Heat shock 70 kDa protein 3 (LOC103652717), Zea mays [K7TQM1]

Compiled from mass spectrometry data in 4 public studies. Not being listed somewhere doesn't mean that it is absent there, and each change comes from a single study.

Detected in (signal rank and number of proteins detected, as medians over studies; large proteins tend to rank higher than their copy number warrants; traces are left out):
  embryo  #470 of 1700 (1 study)
  leaf  #540 of 1200 (1 study)
  root  #940 of 2200 (1 study)
  callus  #980 of 1400 (1 study)

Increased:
  PEG osmotic stress vs control in tolerant line [leaves of popcorn maize seedlings of the osmotic-tolerant inbred line 1824-2]: 5.7-fold (n=3)

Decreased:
  callus induced from immature embryo (one month) vs immature embryo [callus induced in culture from immature zygotic embryos of maize Tuxpeño VS-535 vs immature zygotic embryos of maize Tuxpeño VS-535]: 2.6-fold (n=3)
  PEG osmotic stress vs control in sensitive line [leaves of popcorn maize seedlings of the osmotic-sensitive inbred line 1877-3]: quantified only in Sensitive control (n=3)